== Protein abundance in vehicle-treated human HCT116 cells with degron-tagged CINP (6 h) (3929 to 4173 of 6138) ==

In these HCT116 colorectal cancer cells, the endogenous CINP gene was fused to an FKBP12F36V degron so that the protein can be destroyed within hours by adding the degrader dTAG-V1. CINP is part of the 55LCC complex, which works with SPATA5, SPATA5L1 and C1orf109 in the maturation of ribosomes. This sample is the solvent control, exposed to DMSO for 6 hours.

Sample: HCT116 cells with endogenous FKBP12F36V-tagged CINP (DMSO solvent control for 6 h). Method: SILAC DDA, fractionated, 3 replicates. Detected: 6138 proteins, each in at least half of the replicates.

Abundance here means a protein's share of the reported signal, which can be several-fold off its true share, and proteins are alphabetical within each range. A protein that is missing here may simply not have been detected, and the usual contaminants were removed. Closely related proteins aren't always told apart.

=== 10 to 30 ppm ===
  Mth938 domain-containing protein (AAMDC)
  Acyl-CoA dehydrogenase family member 10 (ACAD10)
  Acyl-CoA dehydrogenase family member 11 (ACAD11)
  Actin, alpha cardiac muscle 1 (ACTC1/ACTA1/ACTG2/…)
  Acireductone dioxygenase (ADI1)
  Axin interactor, dorsalization-associated protein (AIDA)
  Alpha-1,3/1,6-mannosyltransferase ALG2 (ALG2)
  Serine/threonine-protein phosphatase 6 regulatory ankyrin repeat subunit A (ANKRD28)
  MICOS complex subunit MIC27 (APOOL)
  Rho GTPase-activating protein 10 (ARHGAP10)
  Rho GTPase-activating protein 4 (ARHGAP4)
  Activating transcription factor 7-interacting protein 1 (ATF7IP)
  Serine/threonine-protein kinase ATR (ATR)
  Ataxin-7-like protein 3B (ATXN7L3B)
  BRISC and BRCA1-A complex member 1 (BABAM1)
  Bcl-2-binding component 3, isoforms 1/2 (BBC3)
  Breast cancer anti-estrogen resistance protein 1 (BCAR1)
  D-beta-hydroxybutyrate dehydrogenase, mitochondrial (BDH1)
  BET1 homolog (BET1)
  Bridging integrator 3 (BIN3)
  Bromodomain-containing protein 1 (BRD1)
  Bromodomain-containing protein 3 (BRD3)
  Mitotic checkpoint serine/threonine-protein kinase BUB1 beta (BUB1B)
  UPF0688 protein C1orf174 (C1orf174)
  UPF0690 protein C1orf52 (C1orf52)
  UPF0461 protein C5orf24 (C5orf24)
  Calmodulin-regulated spectrin-associated protein 2 (CAMSAP2)
  Carnosine N-methyltransferase (CARNMT1)
  Caveolae-associated protein 3 (CAVIN3)
  Coiled-coil domain-containing protein 43 (CCDC43)
  Coiled-coil domain-containing protein 50 (CCDC50)
  Coiled-coil domain containing 9 (CCDC9)
  Cyclin-L1 (CCNL1)
  Borealin (CDCA8)
  Cyclin-dependent kinase 2-associated protein 1 (CDK2AP1)
  Centrosomal protein of 170 kDa protein B (CEP170B)
  Cilia- and flagella-associated protein 20 (CFAP20)
  Coiled-coil-helix-coiled-coil-helix domain-containing protein 2 (CHCHD2/CHCHD2P9)
  Protein cholesin (CHLSN)
  Charged multivesicular body protein 6 (CHMP6)
  Chromosome transmission fidelity protein 8 homolog (CHTF8)
  CLIP-associating protein 2 (CLASP2)
  Dual specificity protein kinase CLK3 (CLK3)
  Polyribonucleotide 5'-hydroxyl-kinase Clp1 (CLP1)
  CCR4-NOT transcription complex subunit 7 (CNOT7)
  COMM domain-containing protein 4 (COMMD4)
  Ubiquinone biosynthesis O-methyltransferase, mitochondrial (COQ3)
  NADPH-dependent 3-demethoxyubiquinone 3-hydroxylase, mitochondrial (COQ7)
  Copine-2 (CPNE2)
  Protein disulfide isomerase CRELD2 (CRELD2)
  Beta/gamma crystallin domain-containing protein 2 (CRYBG2)
  Cysteine and glycine-rich protein 1 (CSRP1)
  Cystatin-C (CST3)
  Diacylglycerol O-acyltransferase 1 (DGAT1)
  Disks large-associated protein 5 (DLGAP5)
  DnaJ homolog subfamily B member 4 (DNAJB4)
  Protein DOP1B (DOP1B)
  Dynein light chain Tctex-type 1 (DYNLT1)
  3-beta-hydroxysteroid-Delta(8),Delta(7)-isomerase (EBP)
  Erythroid differentiation-related factor 1 (EDRF1)
  Peroxisomal bifunctional enzyme (EHHADH)
  Etoposide-induced protein 2.4 homolog (EI24)
  ETS-related transcription factor Elf-1 (ELF1)
  Endonuclease G, mitochondrial (ENDOG)
  Endoplasmic reticulum-Golgi intermediate compartment protein 2 (ERGIC2)
  ERI1 exoribonuclease 3 (ERI3)
  Exocyst complex component 5 (EXOC5)
  Nuclease EXOG, mitochondrial (EXOG)
  Fumarylacetoacetase (FAH)
  F-box only protein 7 (FBXO7)
  Protein FRA10AC1 (FRA10AC1)
  Tissue alpha-L-fucosidase (FUCA1)
  Glutamine amidotransferase-like class 1 domain-containing protein 1 (GATD1)
  Intron Large complex component GCFC2 (GCFC2)
  Gem-associated protein 6 (GEMIN6)
  Gem-associated protein 7 (GEMIN7)
  ADP-ribosylation factor-binding protein GGA2 (GGA2)
  ADP-ribosylation factor-binding protein GGA3 (GGA3)
  Growth hormone-inducible transmembrane protein (GHITM)
  GMP reductase 1 (GMPR)
  Golgin subfamily A member 7 (GOLGA7)
  Golgi SNAP receptor complex member 2 (GOSR2)
  Progranulin (GRN)
  Glycogen synthase kinase-3 beta (GSK3B)
  HEAT repeat-containing protein 6 (HEATR6)
  Probable helicase with zinc finger domain (HELZ)
  E3 ubiquitin-protein ligase HERC2 (HERC2)
  BLOC-2 complex member HPS6 (HPS6)
  GTPase HRas (HRAS)
  Iron-sulfur cluster assembly factor IBA57, mitochondrial (IBA57)
  Intraflagellar transport protein 25 homolog (IFT25)
  Phosphatidylinositide phosphatase SAC2 (INPP5F)
  Phosphatidylinositol 3,4,5-trisphosphate 5-phosphatase 2 (INPPL1)
  Iron-sulfur cluster assembly 2 homolog, mitochondrial (ISCA2)
  Junctophilin-1 (JPH1)
  Histone acetyltransferase KAT7 (KAT7)
  Uncharacterized protein KIAA1143 (KIAA1143)
  Kinase D-interacting substrate of 220 kDa (KIDINS220)
  Kinesin-like protein KIF3B (KIF3B)
  EKC/KEOPS complex subunit LAGE3 (LAGE3)
  Lipid droplet-associated hydrolase (LDAH)
  Endoplasmic reticulum junction formation protein lunapark (LNPK)
  Leucine-rich repeat-containing protein 42 (LRRC42)
  U6 snRNA-associated Sm-like protein LSm1 (LSM1)
  U6 snRNA-associated Sm-like protein LSm2 (LSM2)
  Lymphocyte antigen 6D (LY6D)
  Microtubule-associated protein 2 (MAP2)
  MAP7 domain-containing protein 3 (MAP7D3)
  Mitogen-activated protein kinase 13 (MAPK13)
  Mediator of RNA polymerase II transcription subunit 29 (MED29)
  LRP chaperone MESD (MESD)
  RNA N(6)-adenosine-methyltransferase METTL16 (METTL16)
  Calcium uptake protein 1, mitochondrial (MICU1)
  E3 ubiquitin-protein ligase Midline-1 (MID1)
  Multiple inositol polyphosphate phosphatase 1 (MINPP1)
  E3 ubiquitin-protein ligase makorin-2 (MKRN2)
  Myeloid leukemia factor 2 (MLF2)
  Target of rapamycin complex subunit LST8 (MLST8)
  Protein MON2 homolog (MON2)
  Mortality factor 4-like protein 2 (MORF4L2)
  Motile sperm domain-containing protein 1 (MOSPD1)
  Mitochondrial pyruvate carrier 2 (MPC2)
  M-phase phosphoprotein 6 (MPHOSPH6)
  Large ribosomal subunit protein uL10m (MRPL10)
  Large ribosomal subunit protein bL20m (MRPL20)
  Large ribosomal subunit protein uL22m (MRPL22)
  Small ribosomal subunit protein bS18m (MRPS18C)
  Large ribosomal subunit protein mL65 (MRPS30)
  NADH-ubiquinone oxidoreductase chain 4 (MT-ND4)
  Mitochondrial carrier homolog 1 (MTCH1)
  Mitochondrial nucleoid-associated protein 1 (MTNAP1)
  Myotrophin (MTPN)
  Unconventional myosin-Vc (MYO5C)
  Unconventional myosin-IXb (MYO9B)
  N-acetyl-D-glucosamine kinase (NAGK)
  Nuclear cap-binding protein subunit 2 (NCBP2)
  Protein NCBP2AS2 (NCBP2AS2)
  Neuronal calcium sensor 1 (NCS1)
  NADH dehydrogenase [ubiquinone] 1 alpha subcomplex subunit 3 (NDUFA3)
  Protein arginine methyltransferase NDUFAF7, mitochondrial (NDUFAF7)
  NADH dehydrogenase [ubiquinone] 1 beta subcomplex subunit 8, mitochondrial (NDUFB8)
  E3 ubiquitin-protein ligase NEDD4 (NEDD4)
  E3 ubiquitin-protein ligase NEDD4-like (NEDD4L)
  Nucleolus and neural progenitor protein (NEPRO)
  Nuclear factor 1 A-type (NFIA)
  Nuclear factor related to kappa-B-binding protein (NFRKB)
  Nicotinamide/nicotinic acid mononucleotide adenylyltransferase 1 (NMNAT1)
  Neurogenic locus notch homolog protein 1 (NOTCH1)
  Neurogenic locus notch homolog protein 2 (NOTCH2)
  Nucleoplasmin-2 (NPM2)
  NAD-capped RNA hydrolase NUDT12 (NUDT12)
  Protein numb homolog (NUMB)
  Protein odr-4 homolog (ODR4)
  Esterase OVCA2 (OVCA2)
  Transmembrane prolyl 4-hydroxylase (P4HTM)
  PCNA-associated factor (PCLAF)
  3-phosphoinositide-dependent protein kinase 1 (PDPK1/PDPK2P)
  Phosphorylase b kinase gamma catalytic chain, liver/testis isoform (PHKG2)
  Phospholipase D2 (PLD2)
  Phospholipid phosphatase 2 (PLPP2)
  Centrosomal protein POC5 (POC5)
  DNA-directed RNA polymerase II subunit RPB11-a (POLR2J/POLR2J3/POLR2J2)
  DNA-directed RNA polymerase III subunit RPC5 (POLR3E)
  Protein phosphatase 1B (PPM1B)
  PRA1 family protein 2 (PRAF2)
  5'-AMP-activated protein kinase catalytic subunit alpha-1 (PRKAA1)
  PSME3-interacting protein (PSME3IP1)
  Proteasome assembly chaperone 2 (PSMG2)
  Proline-serine-threonine phosphatase-interacting protein 2 (PSTPIP2)
  Transcriptional regulator protein Pur-beta (PURB)
  Queuine tRNA-ribosyltransferase accessory subunit 2 (QTRT2)
  Ras-related protein Rab-11A (RAB11A)
  Ras-related protein Rab-13 (RAB13)
  Ras-related protein Rab-3B (RAB3B)
  Rab-like protein 6 (RABL6)
  E3 ubiquitin-protein ligase RAD18 (RAD18)
  Ran-binding protein 10 (RANBP10)
  Ribosomal biogenesis factor (RBIS)
  RNA-binding protein 47 (RBM47)
  E3 ubiquitin-protein ligase RNF213 (RNF213)
  Protein XRP2 (RP2)
  Pseudouridylate synthase RPUSD4, mitochondrial (RPUSD4)
  NAD(P)H oxidoreductase RTN4IP1, mitochondrial (RTN4IP1)
  Sterile alpha motif domain-containing protein 1 (SAMD1)
  Histone deacetylase complex subunit SAP30 (SAP30)
  Spindle assembly abnormal protein 6 homolog (SASS6)
  Signal peptidase complex catalytic subunit SEC11C (SEC11C)
  Histone-lysine N-methyltransferase SETD2 (SETD2)
  Splicing factor 3B subunit 5 (SF3B5)
  SAGA-associated factor 29 (SGF29)
  SHC-transforming protein 1 (SHC1)
  E3 ubiquitin-protein ligase SHPRH (SHPRH)
  Adenosine 3'-phospho 5'-phosphosulfate transporter 1 (SLC35B2)
  Solute carrier family 35 member F2 (SLC35F2)
  Solute carrier family 38 member 10 (SLC38A10)
  Pre-mRNA-splicing factor SLU7 (SLU7)
  SWI/SNF-related matrix-associated actin-dependent regulator of chromatin subfamily A member 1 (SMARCA1)
  Sorting nexin-8 (SNX8)
  Cohesin subunit SA-1 (STAG1)
  STING ER exit protein (STEEP1)
  Syntaxin-10 (STX10)
  SUN domain-containing protein 2 (SUN2)
  Cytochrome c oxidase assembly protein COX16 homolog, mitochondrial (SYNJ2BP-COX16)
  Transforming acidic coiled-coil-containing protein 2 (TACC2)
  Transcription initiation factor TFIID subunit 1 (TAF1)
  Transcription initiation factor TFIID subunit 10 (TAF10)
  TBC1 domain family member 23 (TBC1D23)
  TBC1 domain family member 24 (TBC1D24)
  TBC1 domain family member 8B (TBC1D8B)
  TBC1 domain family member 9B (TBC1D9B)
  TATA box-binding protein-like 1 (TBPL1)
  Transcription factor Dp-1 (TFDP1)
  Transducin-like enhancer protein 3 (TLE3)
  Transmembrane protein 161A (TMEM161A)
  Transmembrane protein 205 (TMEM205)
  Transmembrane protein 263 (TMEM263)
  Tumor necrosis factor receptor superfamily member 10A (TNFRSF10A)
  Target of Myb1 membrane trafficking protein (TOM1)
  Torsin-1B (TOR1B)
  Tumor protein D53 (TPD52L1)
  TRAF-type zinc finger domain-containing protein 1 (TRAFD1)
  Translocating chain-associated membrane protein 1 (TRAM1)
  Tripartite motif-containing protein 26 (TRIM26)
  Mitochondrial tRNA-specific 2-thiouridylase 1 (TRMU)
  tRNA-splicing endonuclease subunit Sen2 (TSEN2)
  Tetratricopeptide repeat protein 27 (TTC27)
  Speckle targeted PIP5K1A-regulated poly(A) polymerase (TUT1)
  Ubiquitin-conjugating enzyme E2 E2 (UBE2E2)
  Ubiquitin-conjugating enzyme E2 G1 (UBE2G1)
  2-hydroxyacylsphingosine 1-beta-galactosyltransferase (UGT8)
  Vesicle transport protein USE1 (USE1)
  Valine--tRNA ligase, mitochondrial (VARS2)
  Vacuolar protein sorting-associated protein 11 homolog (VPS11)
  Vacuolar protein sorting-associated protein 41 homolog (VPS41)
  Serine/threonine-protein kinase VRK2 (VRK2)
  YEATS domain-containing protein 4 (YEATS4)
  Protein YIF1B (YIF1B)
  Zinc finger and BTB domain-containing protein 7A (ZBTB7A)
  Zinc finger CCCH domain-containing protein 6 (ZC3H6)
  Zinc finger CCHC domain-containing protein 7 (ZCCHC7)
  Zinc finger CCHC domain-containing protein 9 (ZCCHC9)
  Palmitoyltransferase ZDHHC5 (ZDHHC5)
  Zinc finger protein 24 (ZNF24)
  Zinc finger protein 574 (ZNF574)
  Zinc finger protein 830 (ZNF830)